# SUGT1 SGT1 homolog, MIS12 kinetochore complex assembly cochaperone, Felis catus

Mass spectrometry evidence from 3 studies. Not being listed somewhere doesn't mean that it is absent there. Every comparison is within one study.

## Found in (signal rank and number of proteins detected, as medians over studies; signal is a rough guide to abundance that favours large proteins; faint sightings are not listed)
  oocytes	#560 of 3200 (1 study)
  brain	#730 of 1300 (1 study)
  renal cortex	#1600 of 2600 (1 study)